**Oryza sativa Os05g0432400 – Os05g0432400 protein**

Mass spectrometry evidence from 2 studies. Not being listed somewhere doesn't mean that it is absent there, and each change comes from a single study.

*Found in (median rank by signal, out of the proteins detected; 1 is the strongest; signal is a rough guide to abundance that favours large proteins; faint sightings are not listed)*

• shoot	no. 1400 of 4300 (1 study)
• shoot (Oryza sativa with Rhizoctonia solani)	no. 1500 of 4300 (1 study)
• leaf	no. 3400 of 6200 (1 study)

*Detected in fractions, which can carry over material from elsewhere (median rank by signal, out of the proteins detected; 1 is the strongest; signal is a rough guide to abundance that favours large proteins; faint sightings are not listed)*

• shoot, extracellular vesicles (Oryza sativa with Rhizoctonia solani)	no. 760 of 3300 (1 study)
• shoot, extracellular vesicles	no. 1100 of 3900 (1 study)